# Macaca mulatta MAGUK p55 scaffold protein 2 (MPP2)

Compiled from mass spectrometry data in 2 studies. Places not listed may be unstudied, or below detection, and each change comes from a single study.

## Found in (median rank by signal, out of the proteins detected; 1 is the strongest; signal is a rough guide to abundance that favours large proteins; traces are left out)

supramarginal gyrus: #920 of 6200 (1 study)
superior temporal gyrus: #1100 of 6000 (1 study)
frontal pole: #1100 of 6000 (1 study)
primary visual cortex: #680 of 1200 (1 study)
hippocampus: #1500 of 5800 (1 study)
entorhinal cortex: #830 of 1300 (1 study)
hypothalamus: #1900 of 6100 (1 study)
pituitary gland: #2400 of 7200 (1 study)